**CISD2 CDGSH iron-sulfur domain-containing protein 2, Equus caballus**

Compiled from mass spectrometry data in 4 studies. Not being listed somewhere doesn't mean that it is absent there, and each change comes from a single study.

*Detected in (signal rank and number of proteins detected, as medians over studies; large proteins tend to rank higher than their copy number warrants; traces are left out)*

endometrium | rank 660 of 2000 (1 study)
left ventricle | rank 1200 of 4500 (1 study)
right ventricle | rank 1500 of 4600 (1 study)
left atrium | rank 1600 of 4500 (1 study)
myofibroblasts | rank 1400 of 3200 (1 study)
right atrium | rank 1800 of 4800 (1 study)
superficial digital flexor tendon | rank 2200 of 4600 (1 study)
common digital extensor tendon | rank 2200 of 3800 (1 study)
deep digital flexor tendon | rank 2300 of 3900 (1 study)